**Arabidopsis thaliana CAR8 – Protein C2-DOMAIN ABA-RELATED 8**

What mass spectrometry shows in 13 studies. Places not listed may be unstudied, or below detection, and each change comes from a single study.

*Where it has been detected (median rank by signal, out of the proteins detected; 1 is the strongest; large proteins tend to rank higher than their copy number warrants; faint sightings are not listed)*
- root [#1700 of 6600 (3 studies, 1500 to 2700)]
- cultured cells [#1700 of 3500 (3 studies, 870 to 2700)]
- cell suspension culture [#2600 of 4800 (1 study)]
- seedling [#2900 of 5800 (3 studies, 2700 to 3700)]
- whole plant [#4900 of 8400 (2 studies, 3200 to 6500)]

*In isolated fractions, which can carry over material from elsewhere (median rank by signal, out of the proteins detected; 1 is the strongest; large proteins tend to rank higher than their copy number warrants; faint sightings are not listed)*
- cell suspension culture, soluble fraction [#1200 of 6000 (1 study)]

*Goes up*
- 150 mM NaCl for 2 days vs untreated, in Col-0 — seedlings of Arabidopsis thaliana Col-0 — 3.4x (n=3)
- light-grown vs dark-grown — Arabidopsis thaliana cell suspension cultures — 2.4x (n=4)
- nitrogen starvation vs control with nitrogen, in atg8 nine-gene mutant — Arabidopsis thaliana plants — 3.2x (n=4)

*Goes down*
- phosphate vs phosphate-starved — Arabidopsis thaliana suspension cell cultures — 2.3x (n=4)
- phosphite vs phosphate-starved — Arabidopsis thaliana suspension cell cultures — 1.6x (n=4)
- 48 h phosphate resupply vs continued phosphate starvation — shoots of Arabidopsis thaliana seedlings — 3.4x (n=4)
- nitrogen starvation vs control with nitrogen, in atg5 knockout — Arabidopsis thaliana plants — 3x (n=4)